Aspartylproline

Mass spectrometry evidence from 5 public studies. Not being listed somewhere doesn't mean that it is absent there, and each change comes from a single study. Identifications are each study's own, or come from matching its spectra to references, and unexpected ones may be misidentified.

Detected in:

- fruit (Eriobotrya japonica)	1 study
- macrophages (Mus musculus)	1 study
- cultured cells (Toxoplasma gondii)	1 study

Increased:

- white-fleshed vs orange-fleshed cultivars [fruit flesh of loquat cultivars]: 1.5-fold (n=7)

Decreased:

- MMV000073 vs DMSO [trophozoite-stage Plasmodium falciparum 3D7 parasites in cultured human red blood cells]: 14-fold (n=4)
- MMV397264 vs DMSO [trophozoite-stage Plasmodium falciparum 3D7 parasites in cultured human red blood cells]: 12-fold (n=4)
- OSM-S-313 vs DMSO [trophozoite-stage Plasmodium falciparum 3D7 parasites in cultured human red blood cells]: 11-fold (n=4)
- OZ277 (6 h) vs DMSO (6 h) [ring-stage Plasmodium falciparum 3D7 parasites in infected human red blood cells]: 5.2-fold (n=4)
- OZ277 (9 h) vs DMSO (9 h) [ring-stage Plasmodium falciparum 3D7 parasites in infected human red blood cells]: 8-fold (n=4)
- OZ439 (6 h) vs DMSO (6 h) [ring-stage Plasmodium falciparum 3D7 parasites in infected human red blood cells]: 4.9-fold (n=4)
- OZ439 (9 h) vs DMSO (9 h) [ring-stage Plasmodium falciparum 3D7 parasites in infected human red blood cells]: 6.7-fold (n=4)